**Danio rerio irf2bp1 Interferon regulatory factor 2-binding protein 1**

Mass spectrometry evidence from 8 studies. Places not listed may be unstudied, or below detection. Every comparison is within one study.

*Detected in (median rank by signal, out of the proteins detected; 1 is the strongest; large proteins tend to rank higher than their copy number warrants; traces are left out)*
brain: #250 of 800 (1 study)
retina: #360 of 1300 (1 study)
PAC2 cells: #1500 of 6400 (1 study)
larval trunk: #2000 of 5700 (1 study)
liver: #2300 of 5200 (1 study)
atrium: #3000 of 5300 (1 study)
larva: #3300 of 6000 (1 study)
ventricle: #3100 of 5000 (1 study)
embryo: #4500 of 7700 (1 study)